PADG_07685 (40S ribosomal protein) in Paracoccidioides brasiliensis

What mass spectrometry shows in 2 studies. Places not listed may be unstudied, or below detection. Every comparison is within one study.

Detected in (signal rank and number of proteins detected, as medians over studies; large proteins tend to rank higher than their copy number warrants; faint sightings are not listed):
cultured cells	rank 490 of 1800 (1 study)
yeast cells	rank 570 of 1200 (1 study)

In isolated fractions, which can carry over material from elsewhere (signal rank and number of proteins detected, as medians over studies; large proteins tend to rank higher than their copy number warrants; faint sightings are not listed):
cultured cells, extracellular vesicles	rank 140 of 660 (1 study)